# Protein content of 30S ribosomal subunit fractions from wild-type Escherichia coli K-12 (1 to 340 of 1022)

Lysates of wild-type Escherichia coli, in which the RNase E-based RNA degradosome is anchored to the inner membrane, were separated on sucrose gradients. Proteins were extracted from the fractions holding 30S small ribosomal subunits. Deoxycholate was used in lysis to release membrane-bound ribosomes, so some membrane proteins are carried into the fractions.

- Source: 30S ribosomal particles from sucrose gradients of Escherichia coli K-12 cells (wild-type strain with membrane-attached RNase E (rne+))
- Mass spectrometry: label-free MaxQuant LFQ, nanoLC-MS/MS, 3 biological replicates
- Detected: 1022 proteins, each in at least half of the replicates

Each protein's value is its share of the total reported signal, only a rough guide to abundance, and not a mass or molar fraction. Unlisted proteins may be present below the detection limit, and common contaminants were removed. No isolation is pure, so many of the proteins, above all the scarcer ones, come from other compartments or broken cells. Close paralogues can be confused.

| Rank | Gene | Protein id | Share (%) |
| --- | --- | --- | --- |
| 1 | rpsA | P0AG67 | 7.7 |
| 2 | rpsC | P0A7V3 | 7 |
| 3 | rpsD | P0A7V8 | 6 |
| 4 | rpsB | P0A7V0 | 5.7 |
| 5 | rpsG | P02359 | 5.4 |
| 6 | aceE | P0AFG8 | 4.9 |
| 7 | rpsE | P0A7W1 | 4.7 |
| 8 | rpsM | P0A7S9 | 4 |
| 9 | rpsJ | P0A7R5 | 2.9 |
| 10 | tufB/tufA | P0CE48 | 2.7 |
| 11 | rpsF | C4ZR77 | 2.6 |
| 12 | rpsI | P0A7X3 | 2.5 |
| 13 | groEL | P0A6F5 | 2.3 |
| 14 | rpsK | P0A7R9 | 1.9 |
| 15 | rpsH | P0A7W7 | 1.8 |
| 16 | rpsO | P0ADZ4 | 1.6 |
| 17 | rpsP | P0A7T3 | 1.5 |
| 18 | rpoC | P0A8T7 | 1.4 |
| 19 | rpsT | P0A7U7 | 1.3 |
| 20 | rpsL | P0A7S3 | 1.3 |
| 21 | infC | P0A707 | 1.1 |
| 22 | rpoB | P0A8V2 | 0.91 |
| 23 | rpsQ | P0AG63 | 0.88 |
| 24 | rpsS | P0A7U3 | 0.76 |
| 25 | rpoA | P0A7Z4 | 0.68 |
| 26 | lpdA | P0A9P0 | 0.64 |
| 27 | rpsN | P0AG59 | 0.61 |
| 28 | rpsR | P0A7T7 | 0.61 |
| 29 | adhE | P0A9Q7 | 0.59 |
| 30 | fusA | P0A6M8 | 0.58 |
| 31 | tsf | P0A6P1 | 0.56 |
| 32 | atpA | P0ABB0 | 0.51 |
| 33 | aceF | P06959 | 0.5 |
| 34 | gadB | P69910 | 0.49 |
| 35 | atpD | P0ABB4 | 0.48 |
| 36 | tig | P0A850 | 0.47 |
| 37 | dnaK | P0A6Y8 | 0.46 |
| 38 | rbfA | P0A7G2 | 0.43 |
| 39 | rsmC | P39406 | 0.43 |
| 40 | rimM | P0A7X6 | 0.42 |
| 41 | gapA | P0A9B2 | 0.41 |
| 42 | aceA | P0A9G6 | 0.39 |
| 43 | rplE | P62399 | 0.29 |
| 44 | pnp | P05055 | 0.28 |
| 45 | rpsU | P68679 | 0.25 |
| 46 | eno | P0A6P9 | 0.25 |
| 47 | ppiD | P0ADY1 | 0.25 |
| 48 | rplA | P0A7L0 | 0.24 |
| 49 | prs | P0A717 | 0.23 |
| 50 | pgk | P0A799 | 0.22 |
| 51 | rplI | P0A7R1 | 0.2 |
| 52 | rplY | P68919 | 0.17 |
| 53 | tnaA | P0A853 | 0.17 |
| 54 | clpB | P63284 | 0.16 |
| 55 | rplC | P60438 | 0.15 |
| 56 | nusA | P0AFF6 | 0.15 |
| 57 | pykF | P0AD61 | 0.15 |
| 58 | fdoG | P32176 | 0.15 |
| 59 | ackA | P0A6A3 | 0.14 |
| 60 | rplK | P0A7J7 | 0.14 |
| 61 | rne | P21513 | 0.14 |
| 62 | mukB | P22523 | 0.14 |
| 63 | ptsI | P08839 | 0.14 |
| 64 | lysS | P0A8N3 | 0.14 |
| 65 | gnd | P00350 | 0.13 |
| 66 | glnA | P0A9C5 | 0.13 |
| 67 | talB | P0A870 | 0.12 |
| 68 | rplS | P0A7K6 | 0.12 |
| 69 | dacA | P0AEB2 | 0.12 |
| 70 | infB | P0A705 | 0.11 |
| 71 | ahpC | P0AE08 | 0.11 |
| 72 | pta | P0A9M8 | 0.11 |
| 73 | rplJ | P0A7J3 | 0.11 |
| 74 | rplM | P0AA10 | 0.11 |
| 75 | selA | P0A821 | 0.11 |
| 76 | iscS | P0A6B7 | 0.11 |
| 77 | rplD | P60723 | 0.11 |
| 78 | prfB | P07012 | 0.11 |
| 79 | ndh | P00393 | 0.1 |
| 80 | glyS | P00961 | 0.1 |
| 81 | srmB | P21507 | 0.1 |
| 82 | valS | P07118 | 0.1 |
| 83 | tktA | P27302 | 0.1 |
| 84 | atpF | P0ABA0 | 0.1 |
| 85 | pyrG | P0A7E5 | 0.097 |
| 86 | acrA | P0AE06 | 0.097 |
| 87 | rapA | P60240 | 0.096 |
| 88 | fabI | P0AEK4 | 0.095 |
| 89 | metG | P00959 | 0.094 |
| 90 | rplF | P0AG55 | 0.093 |
| 91 | mreB | P0A9X4 | 0.091 |
| 92 | rplX | P60624 | 0.09 |
| 93 | leuS | P07813 | 0.089 |
| 94 | deoD | P0ABP8 | 0.089 |
| 95 | ydgA | P77804 | 0.088 |
| 96 | typA | P32132 | 0.088 |
| 97 | gltX | P04805 | 0.087 |
| 98 | asnS | P0A8M0 | 0.086 |
| 99 | atpG | P0ABA6 | 0.082 |
| 100 | hscA | P0A6Z1 | 0.08 |
| 101 | cydA | P0ABJ9 | 0.079 |
| 102 | guaA | P04079 | 0.079 |
| 103 | lon | P0A9M0 | 0.079 |
| 104 | ileS | P00956 | 0.078 |
| 105 | ftsH | P0AAI3 | 0.078 |
| 106 | greA | P0A6W5 | 0.078 |
| 107 | guaB | P0ADG7 | 0.077 |
| 108 | aspS | P21889 | 0.076 |
| 109 | yidC | P25714 | 0.076 |
| 110 | topA | P06612 | 0.073 |
| 111 | secA | P10408 | 0.072 |
| 112 | rplL | P0A7K2 | 0.071 |
| 113 | fbaA | P0AB71 | 0.071 |
| 114 | glmS | P17169 | 0.069 |
| 115 | nrdA | P00452 | 0.064 |
| 116 | fis | P0A6R3 | 0.063 |
| 117 | proS | P16659 | 0.062 |
| 118 | rplU | P0AG48 | 0.061 |
| 119 | dps | P0ABT2 | 0.061 |
| 120 | ettA | P0A9W3 | 0.06 |
| 121 | icd | P08200 | 0.06 |
| 122 | fabA | P0A6Q3 | 0.06 |
| 123 | aceB | P08997 | 0.059 |
| 124 | secD | P0AG90 | 0.058 |
| 125 | pheT | P07395 | 0.057 |
| 126 | accC | P24182 | 0.057 |
| 127 | sucB | P0AFG6 | 0.056 |
| 128 | mdh | P61889 | 0.056 |
| 129 | purA | P0A7D4 | 0.056 |
| 130 | pflB | P09373 | 0.055 |
| 131 | rplT | P0A7L3 | 0.055 |
| 132 | mscS | P0C0S1 | 0.055 |
| 133 | gyrA | P0AES4 | 0.055 |
| 134 | sodA | P00448 | 0.054 |
| 135 | alaS | P00957 | 0.054 |
| 136 | pal | P0A912 | 0.054 |
| 137 | ppa | P0A7A9 | 0.054 |
| 138 | thrS | P0A8M3 | 0.053 |
| 139 | nuoF | P31979 | 0.051 |
| 140 | pheS | P08312 | 0.051 |
| 141 | fabB | P0A953 | 0.05 |
| 142 | oppA | P23843 | 0.05 |
| 143 | fabD | P0AAI9 | 0.05 |
| 144 | sdaC | P0AAD6 | 0.049 |
| 145 | mlaD | P64604 | 0.048 |
| 146 | yiaF | P0ADK0 | 0.048 |
| 147 | crr | P69783 | 0.048 |
| 148 | pepD | P15288 | 0.047 |
| 149 | rnr | P21499 | 0.047 |
| 150 | glnS | P00962 | 0.047 |
| 151 | pgi | P0A6T1 | 0.047 |
| 152 | yfgM | P76576 | 0.046 |
| 153 | sodB | P0AGD3 | 0.045 |
| 154 | argS | P11875 | 0.044 |
| 155 | obgE | P42641 | 0.044 |
| 156 | elaB | P0AEH5 | 0.044 |
| 157 | potA | P69874 | 0.043 |
| 158 | yadG | P36879 | 0.043 |
| 159 | gyrB | P0AES6 | 0.042 |
| 160 | yfiF | P0AGJ5 | 0.041 |
| 161 | damX | P11557 | 0.04 |
| 162 | ybeZ | P0A9K3 | 0.04 |
| 163 | aldA | P25553 | 0.04 |
| 164 | tolB | P0A855 | 0.039 |
| 165 | fabG | P0AEK2 | 0.039 |
| 166 | rpmG | P0A7N9 | 0.039 |
| 167 | upp | P0A8F0 | 0.039 |
| 168 | rpoD | P00579 | 0.038 |
| 169 | ptsG | P69786 | 0.038 |
| 170 | tpx | P0A862 | 0.037 |
| 171 | rplR | P0C018 | 0.037 |
| 172 | cdh | P06282 | 0.036 |
| 173 | atpH | P0ABA4 | 0.036 |
| 174 | osmE | P0ADB1 | 0.036 |
| 175 | glpD | P13035 | 0.036 |
| 176 | rna | P21338 | 0.036 |
| 177 | pckA | P22259 | 0.035 |
| 178 | pepB | P37095 | 0.035 |
| 179 | cyoA | P0ABJ1 | 0.035 |
| 180 | pqiB | P43671 | 0.034 |
| 181 | metQ | P28635 | 0.034 |
| 182 | serS | P0A8L1 | 0.034 |
| 183 | corA | P0ABI4 | 0.033 |
| 184 | hldD | P67910 | 0.033 |
| 185 | htpG | P0A6Z3 | 0.033 |
| 186 | fbaB | P0A991 | 0.032 |
| 187 | prfA | P0A7I0 | 0.032 |
| 188 | uvrA | P0A698 | 0.032 |
| 189 | gpmI | P37689 | 0.032 |
| 190 | gpmA | P62707 | 0.031 |
| 191 | yajG | P0ADA5 | 0.031 |
| 192 | ychF | P0ABU2 | 0.03 |
| 193 | proQ | P45577 | 0.03 |
| 194 | mgtA | P0ABB8 | 0.03 |
| 195 | bfr | P0ABD3 | 0.03 |
| 196 | sdhA | P0AC41 | 0.03 |
| 197 | ycbZ | P75867 | 0.029 |
| 198 | miaB | P0AEI1 | 0.029 |
| 199 | glf | P37747 | 0.029 |
| 200 | sucC | P0A836 | 0.029 |
| 201 | manX | P69797 | 0.029 |
| 202 | ydcL | P64451 | 0.029 |
| 203 | hfq | P0A6X3 | 0.029 |
| 204 | fdoH | P0AAJ5 | 0.028 |
| 205 | wzzB | P76372 | 0.028 |
| 206 | kdsA | P0A715 | 0.028 |
| 207 | tyrS | P0AGJ9 | 0.028 |
| 208 | zipA | P77173 | 0.028 |
| 209 | katG | P13029 | 0.028 |
| 210 | cyoB | P0ABI8 | 0.027 |
| 211 | lpoA | P45464 | 0.027 |
| 212 | psd | P0A8K1 | 0.027 |
| 213 | cysK | P0ABK5 | 0.027 |
| 214 | ahpF | P35340 | 0.027 |
| 215 | rpmD | P0AG51 | 0.026 |
| 216 | ykgG | P77433 | 0.026 |
| 217 | fabF | P0AAI5 | 0.026 |
| 218 | yibN | P0AG27 | 0.026 |
| 219 | acnB | P36683 | 0.026 |
| 220 | tpiA | P0A858 | 0.026 |
| 221 | secB | P0AG86 | 0.025 |
| 222 | grpE | P09372 | 0.025 |
| 223 | recA | P0A7G6 | 0.025 |
| 224 | lepB | P00803 | 0.025 |
| 225 | lipA | P60716 | 0.025 |
| 226 | gltA | P0ABH7 | 0.025 |
| 227 | yhbY | P0AGK4 | 0.024 |
| 228 | emrA | P27303 | 0.024 |
| 229 | msbA | P60752 | 0.024 |
| 230 | hflK | P0ABC7 | 0.024 |
| 231 | rlhA | P76104 | 0.024 |
| 232 | katE | P21179 | 0.023 |
| 233 | fabZ | P0A6Q6 | 0.023 |
| 234 | deoB | P0A6K6 | 0.023 |
| 235 | udp | P12758 | 0.023 |
| 236 | dapD | P0A9D8 | 0.023 |
| 237 | proX | P0AFM2 | 0.023 |
| 238 | exbB | P0ABU7 | 0.023 |
| 239 | potD | P0AFK9 | 0.023 |
| 240 | rodZ | P27434 | 0.022 |
| 241 | efp | P0A6N4 | 0.022 |
| 242 | groES | P0A6F9 | 0.022 |
| 243 | smpB | P0A832 | 0.021 |
| 244 | glyQ | P00960 | 0.021 |
| 245 | nusG | P0AFG0 | 0.021 |
| 246 | frr | P0A805 | 0.021 |
| 247 | dkgA | Q46857 | 0.021 |
| 248 | gadC | P63235 | 0.021 |
| 249 | adk | P69441 | 0.021 |
| 250 | acpP | P0A6A8 | 0.02 |
| 251 | mdlB | P0AAG5 | 0.02 |
| 252 | proP | P0C0L7 | 0.02 |
| 253 | glgA | P0A6U8 | 0.02 |
| 254 | lepA | P60785 | 0.02 |
| 255 | suhB | P0ADG4 | 0.02 |
| 256 | nuoG | P33602 | 0.02 |
| 257 | metK | P0A817 | 0.02 |
| 258 | clpX | P0A6H1 | 0.02 |
| 259 | eda | P0A955 | 0.02 |
| 260 | tmaR | P0A8M6 | 0.02 |
| 261 | pitA | P0AFJ7 | 0.02 |
| 262 | ffh | P0AGD7 | 0.02 |
| 263 | ftnA | P0A998 | 0.019 |
| 264 | ompA | P0A910 | 0.019 |
| 265 | fldA | P61949 | 0.019 |
| 266 | proV | P14175 | 0.019 |
| 267 | dcrB | P0AEE1 | 0.019 |
| 268 | lptB | P0A9V1 | 0.019 |
| 269 | mukF | P60293 | 0.019 |
| 270 | sucA | P0AFG3 | 0.019 |
| 271 | asnB | P22106 | 0.019 |
| 272 | yghJ | P0CK95 | 0.019 |
| 273 | can | P61517 | 0.019 |
| 274 | mdoB | P39401 | 0.019 |
| 275 | maeB | P76558 | 0.019 |
| 276 | galR | P03024 | 0.019 |
| 277 | hisS | P60906 | 0.019 |
| 278 | trxA | P0AA25 | 0.019 |
| 279 | gcd | P15877 | 0.019 |
| 280 | rfbB | P37759 | 0.019 |
| 281 | bamA | P0A940 | 0.019 |
| 282 | mlaF | P63386 | 0.019 |
| 283 | murA | P0A749 | 0.019 |
| 284 | rho | P0AG30 | 0.019 |
| 285 | ftsY | P10121 | 0.018 |
| 286 | hemX | P09127 | 0.018 |
| 287 | pyrD | P0A7E1 | 0.018 |
| 288 | sspA | P0ACA3 | 0.018 |
| 289 | sucD | P0AGE9 | 0.018 |
| 290 | wbbI | P37749 | 0.018 |
| 291 | polA | P00582 | 0.018 |
| 292 | mtlA | P00550 | 0.017 |
| 293 | speA | P21170 | 0.017 |
| 294 | mdoG | P33136 | 0.017 |
| 295 | atpE | P68699 | 0.017 |
| 296 | ybaY | P77717 | 0.017 |
| 297 | yggL | P38521 | 0.017 |
| 298 | rluC | P0AA39 | 0.017 |
| 299 | tcyJ | P0AEM9 | 0.017 |
| 300 | tsaC | P45748 | 0.017 |
| 301 | hflC | P0ABC3 | 0.017 |
| 302 | glyA | P0A825 | 0.017 |
| 303 | fklB | P0A9L3 | 0.016 |
| 304 | aspC | P00509 | 0.016 |
| 305 | tolQ | P0ABU9 | 0.016 |
| 306 | slyD | P0A9K9 | 0.016 |
| 307 | cspE | P0A972 | 0.016 |
| 308 | zwf | P0AC53 | 0.016 |
| 309 | hupA | P0ACF0 | 0.016 |
| 310 | rpmA | P0A7L8 | 0.016 |
| 311 | lpp | P69776 | 0.016 |
| 312 | ndk | P0A763 | 0.016 |
| 313 | kbl | P0AB77 | 0.015 |
| 314 | apt | P69503 | 0.015 |
| 315 | mrcA | P02918 | 0.015 |
| 316 | hemB | P0ACB2 | 0.015 |
| 317 | hslU | P0A6H5 | 0.015 |
| 318 | ftsZ | P0A9A6 | 0.015 |
| 319 | cysS | P21888 | 0.015 |
| 320 | tktB | P33570 | 0.015 |
| 321 | copA | Q59385 | 0.015 |
| 322 | rpmE | P0A7M9 | 0.014 |
| 323 | ridA | P0AF93 | 0.014 |
| 324 | crp | P0ACJ8 | 0.014 |
| 325 | acnA | P25516 | 0.014 |
| 326 | thiI | P77718 | 0.014 |
| 327 | talA | P0A867 | 0.014 |
| 328 | surA | P0ABZ6 | 0.014 |
| 329 | dld | P06149 | 0.014 |
| 330 | yqjD | P64581 | 0.014 |
| 331 | ybhC | P46130 | 0.014 |
| 332 | glpQ | P09394 | 0.014 |
| 333 | hns | P0ACF8 | 0.014 |
| 334 | rluD | P33643 | 0.014 |
| 335 | nfuA | P63020 | 0.014 |
| 336 | yajQ | P0A8E7 | 0.013 |
| 337 | yahK | P75691 | 0.013 |
| 338 | rlmN | P36979 | 0.013 |
| 339 | rlmI | P75876 | 0.013 |
| 340 | fkpA | P45523 | 0.013 |

Small-subunit ribosomal proteins such as bS1, uS3, uS4 and uS2 lead the list, along with 30S assembly factors RbfA and RimM and initiation factor IF-3. Large complexes that sediment at a similar rate also appear, notably the pyruvate dehydrogenase complex, RNA polymerase and GroEL, so this is a gradient fraction and not a purified subunit.